== Streptomyces coelicolor SCO4895 (ECF sigma factor) ==

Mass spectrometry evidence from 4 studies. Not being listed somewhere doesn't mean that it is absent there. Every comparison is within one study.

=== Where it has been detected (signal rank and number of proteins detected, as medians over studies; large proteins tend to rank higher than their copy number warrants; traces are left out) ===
- cultured cells	#520 of 1900 (4 studies, 390 to 670)

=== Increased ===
- 41 h vs 29 h after inoculation (after vs before phosphate depletion) — mycelium of Streptomyces coelicolor M145 from batch fermentations — 2.2-fold (n=3)
- 65 h vs 33 h after inoculation (after vs before phosphate depletion) — mycelium of Streptomyces coelicolor M1152 from batch fermentations — 1.6-fold (n=3)
- M1152 vs M145 at 33 h after inoculation — mycelium of Streptomyces coelicolor M1152 from batch fermentations vs mycelium of Streptomyces coelicolor M145 from batch fermentations — 1.6-fold (n=3)

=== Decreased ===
- strain 9H1A vs wild type — Streptomyces coelicolor colonies grown on SFM agar — 1.5-fold (n=3)